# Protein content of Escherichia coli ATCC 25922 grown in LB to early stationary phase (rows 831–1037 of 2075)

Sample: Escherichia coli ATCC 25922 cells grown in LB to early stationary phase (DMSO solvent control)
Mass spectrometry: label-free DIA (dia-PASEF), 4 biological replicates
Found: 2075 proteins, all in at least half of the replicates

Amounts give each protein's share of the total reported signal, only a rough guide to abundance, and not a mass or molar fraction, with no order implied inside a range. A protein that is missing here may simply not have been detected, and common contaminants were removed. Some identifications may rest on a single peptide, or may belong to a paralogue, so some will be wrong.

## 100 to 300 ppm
{"Gene": "acnA", "Description": "Aconitate hydratase A"}
{"Gene": "acrB", "Description": "Multidrug efflux pump subunit AcrB"}
{"Gene": "agaS", "Description": "Putative D-galactosamine-6-phosphate deaminase AgaS"}
{"Gene": "alaA", "Description": "Glutamate-pyruvate aminotransferase AlaA"}
{"Gene": "aldA", "Description": "Lactaldehyde dehydrogenase"}
{"Gene": "amn", "Description": "AMP nucleosidase"}
{"Gene": "apaH", "Description": "Bis(5'-nucleosyl)-tetraphosphatase [symmetrical]"}
{"Gene": "araF", "Description": "L-arabinose-binding periplasmic protein"}
{"Gene": "argG", "Description": "Argininosuccinate synthase"}
{"Gene": "arnA", "Description": "Bifunctional polymyxin resistance protein ArnA"}
{"Gene": "aroA", "Description": "3-phosphoshikimate 1-carboxyvinyltransferase"}
{"Gene": "aroC", "Description": "Chorismate synthase"}
{"Gene": "aroG", "Description": "Phospho-2-dehydro-3-deoxyheptonate aldolase, Phe-sensitive"}
{"Gene": "aroH", "Description": "Phospho-2-dehydro-3-deoxyheptonate aldolase, Trp-sensitive"}
{"Gene": "atoC", "Description": "Regulatory protein AtoC"}
{"Gene": "atpB", "Description": "ATP synthase subunit a"}
{"Gene": "atpE", "Description": "ATP synthase subunit c"}
{"Gene": "bamE", "Description": "Outer membrane protein assembly factor BamE"}
{"Gene": "bcsB", "Description": "Cyclic di-GMP-binding protein"}
{"Gene": "btuR", "Description": "Corrinoid adenosyltransferase"}
{"Gene": "caiD", "Description": "Carnitinyl-CoA dehydratase"}
{"Gene": "coaBC", "Description": "Coenzyme A biosynthesis bifunctional protein CoaBC"}
{"Gene": "coaD", "Description": "Phosphopantetheine adenylyltransferase"}
{"Gene": "codA", "Description": "Cytosine deaminase"}
{"Gene": "cpoB", "Description": "Cell division coordinator CpoB"}
{"Gene": "cpxA", "Description": "Sensor histidine kinase CpxA"}
{"Gene": "cutC", "Description": "PF03932 family protein CutC"}
{"Gene": "cydD", "Description": "Glutathione/L-cysteine transport system ATP-binding/permease protein CydD"}
{"Gene": "cysA", "Description": "Sulfate/thiosulfate import ATP-binding protein CysA"}
{"Gene": "cysB", "Description": "HTH-type transcriptional regulator CysB"}
{"Gene": "cysD", "Description": "Sulfate adenylyltransferase subunit 2"}
{"Gene": "cysG", "Description": "Siroheme synthase"}
{"Gene": "cysH", "Description": "Phosphoadenosine 5'-phosphosulfate reductase"}
{"Gene": "dauA", "Description": "C4-dicarboxylic acid transporter DauA"}
{"Gene": "dcyD", "Description": "D-cysteine desulfhydrase"}
{"Gene": "degS", "Description": "Serine endoprotease DegS"}
{"Gene": "dhaL", "Description": "PEP-dependent dihydroxyacetone kinase, ADP-binding subunit DhaL"}
{"Gene": "dmsA", "Description": "Dimethyl sulfoxide reductase DmsA"}
{"Gene": "fabR", "Description": "HTH-type transcriptional repressor FabR"}
{"Gene": "fetB", "Description": "Probable iron export permease protein FetB"}
{"Gene": "fnr", "Description": "Fumarate and nitrate reduction regulatory protein"}
{"Gene": "folA", "Description": "Dihydrofolate reductase"}
{"Gene": "folP", "Description": "Dihydropteroate synthase"}
{"Gene": "ftsA", "Description": "Cell division protein FtsA"}
{"Gene": "ftsY", "Description": "Signal recognition particle receptor FtsY"}
{"Gene": "fucI", "Description": "L-fucose isomerase"}
{"Gene": "gadB", "Description": "Glutamate decarboxylase beta"}
{"Gene": "galP", "Description": "Galactose-proton symporter"}
{"Gene": "garD", "Description": "Galactarate dehydratase (L-threo-forming)"}
{"Gene": "garL", "Description": "5-keto-4-deoxy-D-glucarate aldolase"}
{"Gene": "glcF", "Description": "Glycolate oxidase iron-sulfur subunit"}
{"Gene": "glnP", "Description": "Glutamine transport system permease protein GlnP"}
{"Gene": "glpD", "Description": "Aerobic glycerol-3-phosphate dehydrogenase"}
{"Gene": "gnsA", "Description": "Protein GnsA"}
{"Gene": "gph", "Description": "Phosphoglycolate phosphatase"}
{"Gene": "gshA", "Description": "Glutamate--cysteine ligase"}
{"Gene": "gshB", "Description": "Glutathione synthetase"}
{"Gene": "gss", "Description": "Bifunctional glutathionylspermidine synthetase/amidase"}
{"Gene": "gudD", "Description": "Glucarate dehydratase"}
{"Gene": "hemB", "Description": "Delta-aminolevulinic acid dehydratase"}
{"Gene": "hflK", "Description": "Modulator of FtsH protease HflK"}
{"Gene": "hisF", "Description": "Imidazole glycerol phosphate synthase subunit HisF"}
{"Gene": "hisJ", "Description": "Histidine-binding periplasmic protein"}
{"Gene": "hmp", "Description": "Flavohemoprotein"}
{"Gene": "hscB", "Description": "Co-chaperone protein HscB"}
{"Gene": "hydN", "Description": "Electron transport protein HydN"}
{"Gene": "iraP", "Description": "Anti-adapter protein IraP"}
{"Gene": "iscU", "Description": "Iron-sulfur cluster assembly scaffold protein IscU"}
{"Gene": "ispD", "Description": "2-C-methyl-D-erythritol 4-phosphate cytidylyltransferase"}
{"Gene": "leuA", "Description": "2-isopropylmalate synthase"}
{"Gene": "lexA", "Description": "LexA repressor"}
{"Gene": "lpxB", "Description": "Lipid-A-disaccharide synthase"}
{"Gene": "mazG", "Description": "Nucleoside triphosphate pyrophosphohydrolase"}
{"Gene": "mdoD", "Description": "Glucans biosynthesis protein D"}
{"Gene": "menF", "Description": "Isochorismate synthase MenF"}
{"Gene": "metH", "Description": "Methionine synthase"}
{"Gene": "metI", "Description": "D-methionine transport system permease protein MetI"}
{"Gene": "metL", "Description": "Bifunctional aspartokinase/homoserine dehydrogenase 2"}
{"Gene": "mfd", "Description": "Transcription-repair-coupling factor"}
{"Gene": "mnmE", "Description": "tRNA modification GTPase MnmE"}
{"Gene": "moaC", "Description": "Cyclic pyranopterin monophosphate synthase"}
{"Gene": "mraY", "Description": "Phospho-N-acetylmuramoyl-pentapeptide-transferase"}
{"Gene": "msrA", "Description": "Peptide methionine sulfoxide reductase MsrA"}
{"Gene": "mug", "Description": "G/U mismatch-specific DNA glycosylase"}
{"Gene": "murI", "Description": "Glutamate racemase"}
{"Gene": "nagA", "Description": "N-acetylglucosamine-6-phosphate deacetylase"}
{"Gene": "nagB", "Description": "Glucosamine-6-phosphate deaminase"}
{"Gene": "nanA", "Description": "N-acetylneuraminate lyase"}
{"Gene": "nfsA", "Description": "Oxygen-insensitive NADPH nitroreductase"}
{"Gene": "nlpE", "Description": "Lipoprotein NlpE"}
{"Gene": "nudJ", "Description": "Phosphatase NudJ"}
{"Gene": "obgE", "Description": "GTPase ObgE/CgtA"}
{"Gene": "pdxI", "Description": "Pyridoxine 4-dehydrogenase"}
{"Gene": "pdxY", "Description": "Pyridoxal kinase PdxY"}
{"Gene": "pflA", "Description": "Pyruvate formate-lyase 1-activating enzyme"}
{"Gene": "polA", "Description": "DNA polymerase I"}
{"Gene": "potA", "Description": "Spermidine/putrescine import ATP-binding protein PotA"}
{"Gene": "ppiA", "Description": "Peptidyl-prolyl cis-trans isomerase A"}
{"Gene": "ppsR", "Description": "Phosphoenolpyruvate synthase regulatory protein"}
{"Gene": "pqiB", "Description": "Intermembrane transport protein PqiB"}
{"Gene": "pqqL", "Description": "Probable zinc protease PqqL"}
{"Gene": "prc", "Description": "Tail-specific protease"}
{"Gene": "proA", "Description": "Gamma-glutamyl phosphate reductase"}
{"Gene": "pspA", "Description": "Phage shock protein A"}
{"Gene": "pssA", "Description": "CDP-diacylglycerol--serine O-phosphatidyltransferase PssA"}
{"Gene": "psuG", "Description": "Pseudouridine-5'-phosphate glycosidase"}
{"Gene": "ptrA", "Description": "Protease 3"}
{"Gene": "ptsN", "Description": "Nitrogen regulatory protein"}
{"Gene": "putP", "Description": "Sodium/proline symporter"}
{"Gene": "pxpC", "Description": "5-oxoprolinase subunit C"}
{"Gene": "pyrE", "Description": "Orotate phosphoribosyltransferase"}
{"Gene": "rbsK", "Description": "Ribokinase"}
{"Gene": "rcsF", "Description": "Outer membrane lipoprotein RcsF"}
{"Gene": "recF", "Description": "DNA replication and repair protein RecF"}
{"Gene": "rhlE", "Description": "ATP-dependent RNA helicase RhlE"}
{"Gene": "ribD", "Description": "Riboflavin biosynthesis protein RibD"}
{"Gene": "rlmB", "Description": "23S rRNA (guanosine-2'-O-)-methyltransferase RlmB"}
{"Gene": "rlmG", "Description": "Ribosomal RNA large subunit methyltransferase G"}
{"Gene": "rlmJ", "Description": "Ribosomal RNA large subunit methyltransferase J"}
{"Gene": "rlmL", "Description": "Ribosomal RNA large subunit methyltransferase K/L"}
{"Gene": "rluD", "Description": "Ribosomal large subunit pseudouridine synthase D"}
{"Gene": "rluF", "Description": "Dual-specificity RNA pseudouridine synthase RluF"}
{"Gene": "rnk", "Description": "Regulator of nucleoside diphosphate kinase"}
{"Gene": "rob", "Description": "Right origin-binding protein"}
{"Gene": "roxA", "Description": "Ribosomal protein uL16 3-hydroxylase"}
{"Gene": "rpe", "Description": "Ribulose-phosphate 3-epimerase"}
{"Gene": "rpmF", "Description": "Large ribosomal subunit protein bL32"}
{"Gene": "rsd", "Description": "Regulator of sigma D"}
{"Gene": "rseB", "Description": "Sigma-E factor regulatory protein RseB"}
{"Gene": "rsgA", "Description": "Small ribosomal subunit biogenesis GTPase RsgA"}
{"Gene": "rsmA", "Description": "Ribosomal RNA small subunit methyltransferase A"}
{"Gene": "rsmH", "Description": "Ribosomal RNA small subunit methyltransferase H"}
{"Gene": "rssA", "Description": "NTE family protein RssA"}
{"Gene": "rstA", "Description": "Transcriptional regulatory protein RstA"}
{"Gene": "sbcB", "Description": "Exodeoxyribonuclease I"}
{"Gene": "secE", "Description": "Protein translocase subunit SecE"}
{"Gene": "secF", "Description": "Protein translocase subunit SecF"}
{"Gene": "selB", "Description": "Selenocysteine-specific elongation factor"}
{"Gene": "sixA", "Description": "Phosphohistidine phosphatase SixA"}
{"Gene": "slt", "Description": "Soluble lytic murein transglycosylase"}
{"Gene": "slyX", "Description": "Protein SlyX"}
{"Gene": "smf", "Description": "Protein Smf"}
{"Gene": "suhB", "Description": "Nus factor SuhB"}
{"Gene": "tdcD", "Description": "Propionate kinase"}
{"Gene": "tehB", "Description": "Tellurite methyltransferase"}
{"Gene": "thiI", "Description": "tRNA sulfurtransferase"}
{"Gene": "thiL", "Description": "Thiamine-monophosphate kinase"}
{"Gene": "thyA", "Description": "Thymidylate synthase"}
{"Gene": "tldD", "Description": "Metalloprotease TldD"}
{"Gene": "topA", "Description": "DNA topoisomerase 1"}
{"Gene": "topB", "Description": "DNA topoisomerase 3"}
{"Gene": "trmA", "Description": "tRNA/tmRNA (uracil-C(5))-methyltransferase"}
{"Gene": "trmD", "Description": "tRNA (guanine-N(1)-)-methyltransferase"}
{"Gene": "trmJ", "Description": "tRNA (cytidine/uridine-2'-O-)-methyltransferase TrmJ"}
{"Gene": "truD", "Description": "tRNA pseudouridine synthase D"}
{"Gene": "tsaD", "Description": "tRNA N6-adenosine threonylcarbamoyltransferase"}
{"Gene": "tyrB", "Description": "Aromatic-amino-acid aminotransferase"}
{"Gene": "tyrR", "Description": "HTH-type transcriptional regulatory protein TyrR"}
{"Gene": "ubiC", "Description": "Chorismate pyruvate-lyase"}
{"Gene": "uspC", "Description": "Universal stress protein C"}
{"Gene": "waaF", "Description": "Lipopolysaccharide heptosyltransferase 2"}
{"Gene": "xthA", "Description": "Exodeoxyribonuclease III"}
{"Gene": "yadG", "Description": "Uncharacterized ABC transporter ATP-binding protein YadG"}
{"Gene": "yajD", "Description": "Putative HNH nuclease YajD"}
{"Gene": "yajL", "Description": "Protein/nucleic acid deglycase 3"}
{"Gene": "ybaK", "Description": "Cys-tRNA(Pro)/Cys-tRNA(Cys) deacylase YbaK"}
{"Gene": "ybcH", "Description": "Uncharacterized protein YbcH"}
{"Gene": "ybcJ", "Description": "Putative RNA-binding protein YbcJ"}
{"Gene": "ybdG", "Description": "Mechanosensing system component YbdG"}
{"Gene": "ybeY", "Description": "Endoribonuclease YbeY"}
{"Gene": "ybhL", "Description": "Inner membrane protein YbhL"}
{"Gene": "ybjD", "Description": "Uncharacterized protein YbjD"}
{"Gene": "ybjP", "Description": "Uncharacterized lipoprotein YbjP"}
{"Gene": "ycaR", "Description": "UPF0434 protein YcaR"}
{"Gene": "yccF", "Description": "Inner membrane protein YccF"}
{"Gene": "ycdY", "Description": "Chaperone protein YcdY"}
{"Gene": "yceB", "Description": "Uncharacterized lipoprotein YceB"}
{"Gene": "yciA", "Description": "Acyl-CoA thioester hydrolase YciA"}
{"Gene": "yciC", "Description": "UPF0259 membrane protein YciC"}
{"Gene": "ycjX", "Description": "Ras-like GTPase YcjX"}
{"Gene": "ycjY", "Description": "Uncharacterized protein YcjY"}
{"Gene": "ydbK", "Description": "Probable pyruvate-flavodoxin oxidoreductase"}
{"Gene": "ydgJ", "Description": "Uncharacterized oxidoreductase YdgJ"}
{"Gene": "yecD", "Description": "Isochorismatase family protein YecD"}
{"Gene": "yedD", "Description": "Uncharacterized lipoprotein YedD"}
{"Gene": "yfcD", "Description": "Uncharacterized Nudix hydrolase YfcD"}
{"Gene": "yfcH", "Description": "Epimerase family protein YfcH"}
{"Gene": "yfeX", "Description": "Dye-decolorizing peroxidase YfeX"}
{"Gene": "ygaP", "Description": "Thiosulfate sulfurtransferase YgaP"}
{"Gene": "ygfZ", "Description": "tRNA-modifying protein YgfZ"}
{"Gene": "ygiB", "Description": "UPF0441 protein YgiB"}
{"Gene": "ygiF", "Description": "Inorganic triphosphatase"}
{"Gene": "yhdP", "Description": "Intermembrane phospholipid transporter YhdP"}
{"Gene": "yheO", "Description": "Uncharacterized protein YheO"}
{"Gene": "yhhM", "Description": "Uncharacterized protein YhhM"}
{"Gene": "yiaJ", "Description": "DNA-binding transcriptional repressor YiaJ"}
{"Gene": "yidA", "Description": "Sugar phosphatase YidA"}
{"Gene": "yidC", "Description": "Membrane protein insertase YidC"}
{"Gene": "yjgR", "Description": "Uncharacterized protein YjgR"}
{"Gene": "yjhP", "Description": "Uncharacterized protein YjhP"}
{"Gene": "yjhU", "Description": "Uncharacterized transcriptional regulator YjhU"}
{"Gene": "ynfD", "Description": "Uncharacterized protein YnfD"}
{"Gene": "ynfF", "Description": "Probable dimethyl sulfoxide reductase chain YnfF"}
{"Gene": "yniA", "Description": "Probable ketoamine kinase YniA"}
{"Gene": "ynjE", "Description": "Thiosulfate sulfurtransferase YnjE"}
{"Gene": "ytfQ", "Description": "Galactofuranose-binding protein YtfQ"}
{"Gene": "zapA", "Description": "Cell division protein ZapA"}